## Chaetomium thermophilum CTHT_0066370 (Protein transport protein SEC23) [G0SGH7]

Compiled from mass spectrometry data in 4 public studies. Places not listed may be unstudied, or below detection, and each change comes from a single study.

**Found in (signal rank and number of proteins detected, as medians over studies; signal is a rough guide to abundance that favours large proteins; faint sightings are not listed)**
* mycelium: rank 390 of 3700 (1 study)
* cultured cells: rank 530 of 5000 (1 study)

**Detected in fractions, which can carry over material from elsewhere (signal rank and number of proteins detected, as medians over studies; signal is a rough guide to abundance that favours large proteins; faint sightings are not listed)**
* cultured cells, high-molecular-weight SEC fractions: rank 270 of 3000 (1 study)

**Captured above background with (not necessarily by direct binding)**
* SND3-TwinStrep/CCDC47-FLAG pull-down vs wild-type control pull-down, both in the ribosome-pellet fraction, in ribosome-pellet fraction of anti-FLAG pull-downs from Chaetomium thermophilum membranes: quantified only in SND3/CCDC47 pellet (n=4)